**Anionic metabolites in mouse cecal contents at 22 °C**

Cecal contents from mice kept at 22 °C for 7 days were extracted in methanol and analysed by capillary electrophoresis–time-of-flight mass spectrometry in negative ion mode. This mode covers organic acids, short-chain fatty acids, sugar phosphates, nucleotides and bile acid anions.

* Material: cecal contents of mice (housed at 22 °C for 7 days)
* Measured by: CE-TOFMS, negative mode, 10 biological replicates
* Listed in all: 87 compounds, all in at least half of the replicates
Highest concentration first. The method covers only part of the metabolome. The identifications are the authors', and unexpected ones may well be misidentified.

metabolite	found_in
Butyric acid	10/10
Propionic acid	10/10
Cholic acid	10/10
Valeric acid	10/10
Succinic acid	10/10
Lactic acid	10/10
NAD+	10/10
3-Phenylpropionic acid	10/10
Taurocholic acid	10/10
Isovaleric acid	10/10
N-Acetylglutamic acid	10/10
3-(4-Hydroxyphenyl)propionic acid	10/10
N-Acetylaspartic acid	10/10
Glutaric acid	10/10
UDP-N-acetylglucosamine	10/10
Malic acid	10/10
AMP	10/10
4-Hydroxyphenylacetic acid	5/10
2,5-Dihydroxybenzoic acid	10/10
UMP	10/10
Azelaic acid	10/10
Glycerol 3-phosphate	10/10
2-Hydroxyglutaric acid	10/10
3-Hydroxybutyric acid	9/10
Glucose 6-phosphate	10/10
N-Acetylglucosamine 1-phosphate	10/10
Methanesulfonic acid	7/10
N-Acetylneuraminic acid	10/10
UDP-glucose	10/10
Lauric acid	10/10
CMP	10/10
Hexanoic acid	10/10
dTMP	10/10
6-Hydroxyhexanoic acid	10/10
FAD	10/10
Malonic acid	10/10
Glucuronic acid	9/10
Sedoheptulose 7-phosphate	10/10
Acetyl-CoA	10/10
Isobutyryl-CoA	10/10
Pimelic acid	10/10
Dodecanedioic acid	10/10
4-Pyridoxic acid	10/10
Nicotinic acid	5/10
Cysteic acid	10/10
Indolelactic acid	10/10
ADP	10/10
Adipic acid	10/10
Phenyllactic acid	7/10
Isethionic acid	9/10
Salicylic acid	7/10
N-Acetylglucosamine 6-phosphate	10/10
2-Hydroxypentanoic acid	10/10
N-Acetylmethionine	8/10
Carbamoylaspartic acid	9/10
Ribulose 5-phosphate	10/10
Homovanillic acid	8/10
Nonanoic acid	6/10
S-Sulfocysteine	10/10
Fumaric acid	7/10
Sebacic acid	10/10
Pantothenic acid	10/10
NADH	10/10
4-Acetylbutyric acid	8/10
Citric acid	10/10
N-Acetylmuramic acid	6/10
ADP-glucose	6/10
Fructose 6-phosphate	6/10
UDP	10/10
CMP-N-acetylneuraminic acid	8/10
Quinolinic acid	7/10
Sorbitol 6-phosphate	10/10
Glucose 1-phosphate	7/10
3-Phosphoglyceric acid	10/10
Citramalic acid	9/10
NADP+	8/10
CDP-choline	5/10
dTDP	10/10
UDP-glucuronic acid	8/10
GMP	7/10
2-Isopropylmalic acid	10/10
Glycocholic acid	5/10
Heptanoic acid	7/10
IMP	5/10
O-Phosphoserine	5/10
Decanoic acid	5/10
3-Hydroxy-3-methylglutaric acid	5/10

Butyrate and propionate, short-chain fatty acids made by bacterial fermentation of dietary fibre, lead the list. Cholic acid, a primary bile acid, ranks well above its taurine conjugate, consistent with active bacterial deconjugation in the cecum. Bacterial aromatic amino acid products such as 3-phenylpropionic and 3-(4-hydroxyphenyl)propionic acid are also prominent.